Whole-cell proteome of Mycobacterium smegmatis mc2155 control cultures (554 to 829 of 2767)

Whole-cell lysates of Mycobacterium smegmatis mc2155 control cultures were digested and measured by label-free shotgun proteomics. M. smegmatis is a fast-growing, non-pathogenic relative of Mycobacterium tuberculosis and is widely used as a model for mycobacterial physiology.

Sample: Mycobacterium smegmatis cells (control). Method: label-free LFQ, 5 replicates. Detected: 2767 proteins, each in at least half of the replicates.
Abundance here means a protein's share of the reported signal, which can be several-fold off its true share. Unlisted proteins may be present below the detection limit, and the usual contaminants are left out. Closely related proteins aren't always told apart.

• MSMEG_1834 Phosphomannomutase/phosphoglucomutase [0.034%]
• ispD 2-C-methyl-D-erythritol 4-phosphate cytidylyltransferase [0.034%]
• fadE5 Broad-specificity linear acyl-CoA dehydrogenase FadE5 [0.034%]
• cysA Sulfate/thiosulfate import ATP-binding protein CysA [0.034%]
• MSMEG_3795 Recombinase RecA [0.034%]
• MSMEG_5258 Steroid delta-isomerase [0.034%]
• MSMEG_5211 Aminotransferase class-III [0.034%]
• prrA DNA-binding response regulator PrrA [0.034%]
• whiA Probable cell division protein WhiA [0.034%]
• MSMEG_1954 ABC1 family protein [0.034%]
• nusA Transcription termination/antitermination protein NusA [0.034%]
• rpmG1 Large ribosomal subunit protein bL33A [0.034%]
• cwsA Cell wall synthesis protein CwsA [0.034%]
• add Adenosine deaminase [0.034%]
• MSMEG_6511 Acyl-CoA dehydrogenase domain protein [0.033%]
• MSMEG_4497 PhoH family protein [0.033%]
• MSMEG_1642 ABC transporter, ATP-binding protein [0.033%]
• MSMEG_6127 Anti-sigma factor antagonist [0.033%]
• MSMEG_3059 Esterase [0.033%]
• MSMEG_3253 SalK [0.033%]
• MSMEG_2760 Polyphosphate glucokinase [0.033%]
• MSMEG_5839 Protease 2 [0.033%]
• ksgA Ribosomal RNA small subunit methyltransferase A [0.033%]
• ilvA L-threonine dehydratase [0.032%]
• MSMEG_1048 Probable enoyl-CoA hydratase [0.032%]
• MSMEG_1340 UPF0336 protein MSMEG_1340 [0.032%]
• eda 2-dehydro-3-deoxyphosphogluconate aldolase/4-hydroxy-2-oxoglutarate aldolase [0.032%]
• MSMEG_5277 Probable enoyl-CoA hydratase [0.032%]
• MSMEG_0002 6-phosphogluconate dehydrogenase, decarboxylating [0.032%]
• MSMEG_5830 29 kDa antigen Cfp29 [0.032%]
• fbpB Diacylglycerol acyltransferase/mycolyltransferase Ag85B [0.032%]
• MSMEG_5197 Long-chain specific acyl-CoA dehydrogenase [0.032%]
• MSMEG_5002 YhaN AAA domain-containing protein [0.032%]
• MSMEG_0108 Acyl-CoA dehydrogenase [0.032%]
• MSMEG_1265 Uncharacterized protein [0.032%]
• MSMEG_0095 Putative S-adenosyl-L-methionine-dependent methyltransferase MSMEG_0095/MSMEI_0092 [0.032%]
• lysA Diaminopimelate decarboxylase [0.032%]
• MSMEG_5837 Glutathione peroxidase [0.031%]
• MSMEG_0317 Uncharacterized protein from Mycobacterium smegmatis [0.031%]
• thiO Glycine oxidase ThiO [0.031%]
• MSMEG_1947 Glutaredoxin domain-containing protein [0.031%]
• MSMEG_1516 Thioredoxin reductase [0.031%]
• MSMEG_6434 Uncharacterized protein [0.031%]
• ung Uracil-DNA glycosylase [0.031%]
• argC N-acetyl-gamma-glutamyl-phosphate reductase [0.031%]
• MSMEG_4263 Ubiquinol-cytochrome c reductase cytochrome b subunit [0.031%]
• MSMEG_0401 Putative non-ribosomal peptide synthase [0.031%]
• mca Mycothiol S-conjugate amidase [0.031%]
• MSMEG_2381 Peptidase S9 prolyl oligopeptidase catalytic domain-containing protein [0.031%]
• MSMEG_1930 DEAD/DEAH box helicase [0.03%]
• glgX Glycogen debranching enzyme GlgX [0.03%]
• ribE 6,7-dimethyl-8-ribityllumazine synthase [0.03%]
• MSMEG_2027 Nitroreductase [0.03%]
• MSMEG_2382 5-carboxymethyl-2-hydroxymuconate delta-isomerase [0.03%]
• cysS Cysteine--tRNA ligase [0.03%]
• MSMEG_0067 CobQ/CobB/MinD/ParA nucleotide binding domain-containing protein [0.03%]
• rpmB 50S ribosomal protein L28 from Mycobacterium smegmatis [0.03%]
• MSMEG_3532 Serine/threonine dehydratase family protein [0.03%]
• MSMEG_4752 DUF3618 domain-containing protein [0.03%]
• MSMEG_5887 Intersectin-EH binding protein Ibp1 [0.03%]
• MSMEG_4321 DUF3052 domain-containing protein [0.03%]
• MSMEG_5250 CalR9 protein [0.029%]
• MSMEG_5943 Putative peroxisomal multifunctional enzyme type 2 [0.029%]
• MSMEG_5064 Malyl-CoA lyase [0.029%]
• ddl D-alanine--D-alanine ligase [0.029%]
• rraA Putative 4-hydroxy-4-methyl-2-oxoglutarate aldolase [0.029%]
• hypE Hydrogenase expression/formation protein HypE [0.029%]
• def Peptide deformylase [0.029%]
• ftsY Signal recognition particle receptor FtsY [0.029%]
• MSMEG_6086 Antibiotic biosynthesis monooxygenase domain protein [0.029%]
• MSMEG_4193 Phosphoglycerate mutase family protein [0.029%]
• MSMEG_0539 Transcriptional regulator, Crp/Fnr family protein [0.029%]
• MSMEG_5717 Pyridoxamine 5-phosphate oxidase family protein [0.029%]
• topoM Topoisomerase subunit TopoM [0.029%]
• MSMEG_4632 Saccharopine dehydrogenase [0.029%]
• hisF Imidazole glycerol phosphate synthase subunit HisF [0.028%]
• argF Ornithine carbamoyltransferase [0.028%]
• MSMEG_1546 Coenzyme B12-dependent glycerol dehydrogenase small subunit [0.028%]
• iscS Cysteine desulfurase IscS [0.028%]
• ftsE Cell division ATP-binding protein FtsE [0.028%]
• MSMEG_3810 Hydrolase [0.028%]
• glmS Glutamine--fructose-6-phosphate aminotransferase [isomerizing] [0.028%]
• uvrA UvrABC system protein A [0.028%]
• cynT Carbonic anhydrase [0.028%]
• MSMEG_2667 HpcH/HpaI aldolase/citrate lyase family protein, putative [0.028%]
• MSMEG_0441 Mycothiol-dependent maleylpyruvate isomerase metal-binding domain-containing protein [0.028%]
• MSMEG_0863 Short chain dehydrogenase [0.028%]
• sigH ECF RNA polymerase sigma factor SigH [0.028%]
• trpE Anthranilate synthase component 1 [0.028%]
• MSMEG_3880 Nitrilase/cyanide hydratase and apolipoprotein N-acyltransferase [0.027%]
• ppm1 Polyprenol monophosphomannose synthase [0.027%]
• MSMEG_1010 Transcriptional regulator, TetR family protein [0.027%]
• ackA Acetate kinase [0.027%]
• MSMEG_0876 Short chain dehydrogenase [0.027%]
• topoN Topoisomerase subunit TopoN [0.027%]
• pheS Phenylalanine--tRNA ligase alpha subunit [0.027%]
• MSMEG_3540 Uncharacterized protein [0.027%]
• MSMEG_0703 Mycothiol-dependent maleylpyruvate isomerase metal-binding domain-containing protein [0.026%]
• MSMEG_3935 Sigma 54 modulation/S30EA ribosomal protein C-terminal domain-containing protein [0.026%]
• ilvH Acetolactate synthase small subunit [0.026%]
• thrB Homoserine kinase [0.026%]
• ureA Urease subunit gamma [0.026%]
• tyrS Tyrosine--tRNA ligase [0.026%]
• MSMEG_2045 Monoxygenase [0.026%]
• regX3 Sensory transduction protein RegX3 [0.026%]
• ligA DNA ligase A [0.026%]
• MSMEG_1334 Metallo-beta-lactamase family protein [0.026%]
• dxr 1-deoxy-D-xylulose 5-phosphate reductoisomerase [0.025%]
• MSMEG_5940 2-keto-4-pentenoate hydratase [0.025%]
• MSMEG_4254 AMP-binding enzyme [0.025%]
• MSMEG_4299 Enoyl-CoA hydratase/isomerase [0.025%]
• MSMEG_2766 DUF3710 domain-containing protein [0.025%]
• MSMEG_3754 TPR-repeat-containing protein [0.025%]
• murC UDP-N-acetylmuramate--L-alanine ligase [0.025%]
• pafA Pup--protein ligase [0.025%]
• MSMEG_2669 Hydrolase [0.025%]
• MSMEG_4287 Integral membrane protein [0.025%]
• mprA Response regulator MprA [0.025%]
• MSMEG_6235 Thiopurine S-methyltransferase (Tpmt) superfamily protein [0.025%]
• MSMEG_4308 5-nucleotidase [0.025%]
• MSMEG_6309 ABC transporter, ATP-binding protein [0.025%]
• carD RNA polymerase-binding transcription factor CarD [0.025%]
• cmk Cytidylate kinase [0.025%]
• MSMEG_3125 Cysteine desulfurase [0.025%]
• MSMEG_1133 Bifunctional short chain isoprenyl diphosphate synthase [0.025%]
• MSMEG_1681 Endoribonuclease L-PSP superfamily protein [0.025%]
• MSMEG_5706 DNA or RNA helicase of superfamily protein II [0.025%]
• MSMEG_0409 Condensation domain protein [0.024%]
• gdh NAD-specific glutamate dehydrogenase [0.024%]
• MSMEG_3940 Universal stress protein family protein [0.024%]
• MSMEG_0768 Rhodanese domain-containing protein [0.024%]
• MSMEG_0076 Antigen MTB48 [0.024%]
• dprE1 Decaprenylphosphoryl-beta-D-ribose oxidase [0.024%]
• pyrH Uridylate kinase [0.024%]
• MSMEG_6329 Glycolipid-binding family protein [0.024%]
• MSMEG_6485 ATP binding protein [0.024%]
• MSMEG_1873 dTMP kinase [0.024%]
• MSMEG_4686 Putative oxidoreductase YdbC [0.024%]
• MSMEG_0422 Transferase [0.024%]
• MSMEG_2788 ATP/GTP-binding integral membrane protein [0.024%]
• moaC Cyclic pyranopterin monophosphate synthase [0.024%]
• manA Mannose-6-phosphate isomerase, class I [0.023%]
• MSMEG_2111 Secreted chorismate mutase [0.023%]
• MSMEG_1255 DNA helicase [0.023%]
• lexA LexA repressor [0.023%]
• MSMEG_2658 Beta-lactamase [0.023%]
• phoP DNA-binding response regulator PhoP [0.023%]
• carA Carbamoyl-phosphate synthase small chain [0.023%]
• sufB FeS assembly protein SufB [0.023%]
• rph Ribonuclease PH [0.023%]
• MSMEG_1350 Cyclopropane-fatty-acyl-phospholipid synthase 1 [0.023%]
• rmlD dTDP-4-dehydrorhamnose reductase [0.023%]
• MSMEG_6289 Trypsin [0.023%]
• MSMEG_4494 Cytidine deaminase [0.023%]
• orn Oligoribonuclease [0.023%]
• MSMEG_2397 Transcriptional regulatory protein, AsnC family protein [0.023%]
• dhaK Dihydroxyacetone kinase, DhaK subunit [0.023%]
• MSMEG_2117 Beta-glucoside-specific EII permease [0.022%]
• MSMEG_3308 Universal stress protein family protein, putative [0.022%]
• MSMEG_6038 Pigment production hydroxylase [0.022%]
• MSMEG_4242 Transcriptional regulatory protein [0.022%]
• MSMEG_0391 Rmt3 protein [0.022%]
• nadA Quinolinate synthase [0.022%]
• MSMEG_4463 CalR5 protein [0.022%]
• mazG Nucleoside triphosphate pyrophosphohydrolase [0.022%]
• MSMEG_5198 Carnitinyl-CoA dehydratase [0.022%]
• lepA Elongation factor 4 [0.022%]
• pta Phosphate acetyltransferase [0.022%]
• MSMEG_0930 Serine 3-dehydrogenase [0.022%]
• MSMEG_2763 dUTPase [0.022%]
• MSMEG_2800 NADPH-dependent fmn reductase [0.021%]
• MSMEG_4698 Thioesterase [0.021%]
• argH Argininosuccinate lyase [0.021%]
• MSMEG_2941 NAD dependent epimerase/dehydratase family protein [0.021%]
• MSMEG_4934 ATP:cob(I)alamin adenosyltransferase [0.021%]
• MSMEG_2762 Inositol-1-monophosphatase [0.021%]
• MSMEG_6630 Uncharacterized protein MSMEG_6630 [0.021%]
• MSMEG_6916 Short chain dehydrogenase [0.021%]
• MSMEG_1547 Glycerol dehydratase large subunit [0.021%]
• MSMEG_0858 Cell division control protein Cdc48 [0.021%]
• MSMEG_6804 Sugar ABC transporter substrate-binding protein [0.021%]
• MSMEG_1353 ABC1 family protein [0.021%]
• aroA 3-phosphoshikimate 1-carboxyvinyltransferase [0.021%]
• apeB Probable M18 family aminopeptidase 2 [0.021%]
• MSMEG_6822 Beta-lactamase [0.021%]
• MSMEG_6219 ATPase family protein associated with various cellular activities (AAA) [0.021%]
• MSMEG_2611 Pyridine nucleotide-disulphide oxidoreductase family protein [0.021%]
• MSMEG_6409 Acyltransferase family protein [0.021%]
• MSMEG_2451 HAD-superfamily protein hydrolase, subfamily protein IIA [0.021%]
• MSMEG_4847 Transcriptional regulator, TetR family protein [0.021%]
• rluB Pseudouridine synthase [0.021%]
• MSMEG_1804 RNA polymerase sigma-F factor [0.021%]
• MSMEG_6907 MmcI protein [0.02%]
• MSMEG_5276 Enoyl-CoA hydratase [0.02%]
• MSMEG_1073 Oxidoreductase, short-chain dehydrogenase/reductase family protein [0.02%]
• MSMEG_0909 Acyl-ACP thioesterase superfamily protein [0.02%]
• MSMEG_5834 Metallo-beta-lactamase superfamily protein [0.02%]
• MSMEG_6129 Histidine kinase/HSP90-like ATPase domain-containing protein [0.02%]
• MSMEG_3595 Uncharacterized protein [0.02%]
• MSMEG_2201 ZbpA protein [0.02%]
• pncB Nicotinate phosphoribosyltransferase [0.02%]
• MSMEG_3155 Band 7 protein [0.02%]
• MSMEG_5520 Luciferase-like domain-containing protein [0.02%]
• MSMEG_6363 Cysteine desulfurase family protein [0.02%]
• MSMEG_5884 3-hydroxyisobutyrate dehydrogenase family protein [0.02%]
• hypC Hydrogenase assembly chaperone HypC/HupF [0.02%]
• hypB Hydrogenase accessory protein HypB [0.019%]
• MSMEG_5685 DNA-binding protein [0.019%]
• MSMEG_3215 ABC-type molybdenum transport system, ATPase component/photorepair protein PhrA [0.019%]
• MSMEG_5890 Uncharacterized protein [0.019%]
• MSMEG_5122 Ferredoxin [0.019%]
• MSMEG_4476 Uncharacterized protein [0.019%]
• cysH Adenosine 5'-phosphosulfate reductase [0.019%]
• pruA 1-pyrroline-5-carboxylate dehydrogenase [0.019%]
• MSMEG_5328 dUTPase [0.019%]
• cysM Cysteine synthase B [0.019%]
• hybA Hydrogenase-2, small subunit [0.019%]
• MSMEG_2771 TrkA protein [0.019%]
• MSMEG_5732 Monooxygenase [0.019%]
• asnB Asparagine synthase (Glutamine-hydrolyzing) [0.019%]
• MSMEG_0645 Putative beta-1,3-glucanase [0.019%]
• hemE Uroporphyrinogen decarboxylase [0.019%]
• MSMEG_5796 Glycine cleavage T-protein (Aminomethyl transferase) [0.019%]
• MSMEG_3493 Putative secreted protein [0.019%]
• MSMEG_0081 DNA-binding protein [0.019%]
• MSMEG_3934 Phosphoenolpyruvate synthase [0.019%]
• MSMEG_1515 Two-component sensor histidine kinase [0.019%]
• soj SpoOJ regulator protein [0.019%]
• MSMEG_6783 Integral membrane protein [0.019%]
• murG UDP-N-acetylglucosamine--N-acetylmuramyl-(pentapeptide) pyrophosphoryl-undecaprenol N-acetylglucosamine transferase [0.019%]
• acpS Holo-[acyl-carrier-protein] synthase [0.019%]
• MSMEG_3674 PASTA domain-containing protein [0.018%]
• MSMEG_5184 Alpha-methylacyl-CoA racemase, putative [0.018%]
• alc Probable allantoicase [0.018%]
• pdxH Pyridoxine/pyridoxamine 5'-phosphate oxidase [0.018%]
• MSMEG_5454 Choloylglycine hydrolase, putative [0.018%]
• MSMEG_5209 Hydrolase, alpha/beta fold family protein [0.018%]
• MSMEG_3767 Acyl-CoA synthase [0.018%]
• thpA D-threitol-binding protein [0.018%]
• MSMEG_2083 Inositol monophosphatase [0.018%]
• rmlB dTDP-glucose 4,6-dehydratase [0.018%]
• proB Glutamate 5-kinase [0.018%]
• apt Adenine phosphoribosyltransferase [0.018%]
• MSMEG_4633 Peptidase S9, prolyl oligopeptidase [0.018%]
• edd Phosphogluconate dehydratase [0.018%]
• MSMEG_0775 Metallo-beta-lactamase superfamily protein [0.018%]
• MSMEG_2394 Putative cystathionine gamma-synthase [0.018%]
• MSMEG_3238 3-mercaptopyruvate sulfurtransferase [0.018%]
• MSMEG_0915 Polyphosphate kinase 2 superfamily protein [0.018%]
• MSMEG_5536 Intracellular chorismate mutase [0.018%]
• MSMEG_1931 Ferritin-like domain-containing protein [0.018%]
• MSMEG_5086 Very-long-chain acyl-CoA synthetase [0.018%]
• MSMEG_1996 N5,N10-methylenetetrahydromethanopterin reductase-related protein [0.018%]
• MSMEG_3782 Endoribonuclease L-PSP, putative [0.018%]
• MSMEG_0238 O-acetylhomoserine/O-acetylserine sulfhydrylase [0.018%]
• cobO Cob(I)alamin adenosyltransferase [0.018%]
• MSMEG_2779 DUF3000 domain-containing protein [0.018%]
• MSMEG_0717 Aldose 1-epimerase subfamily protein [0.017%]
• MSMEG_2443 DUF2469 family protein [0.017%]
• MSMEG_5114 Acyl-CoA synthase [0.017%]
• mftC Mycofactocin maturase MftC [0.017%]
• lprG Lipoarabinomannan carrier protein LprG [0.017%]
• prfA Peptide chain release factor 1 [0.017%]
• MSMEG_3178 DNA-directed DNA polymerase [0.017%]
• MSMEG_2198 ThiF family protein [0.017%]
• MSMEG_6195 Ion-transporting ATPase [0.017%]
• msrA Peptide methionine sulfoxide reductase MsrA [0.017%]
• rnc Ribonuclease 3 [0.017%]
• MSMEG_0628 Amidohydrolase family protein [0.017%]
• MSMEG_0114 Extracellular solute-binding protein, family protein 3 [0.017%]
• secD Protein translocase subunit SecD [0.017%]
• MSMEG_5486 Peptidase S1 and S6, chymotrypsin/Hap [0.017%]
• MSMEG_6337 Phosphotransferase enzyme family protein [0.017%]
• MSMEG_1060 Putative Lsr2 protein [0.017%]
• MSMEG_0970 Phosphoglycerate mutase family protein [0.017%]
• MSMEG_3140 ABC transporter ATP-binding protein, possibly in EF-3 subfamily protein [0.017%]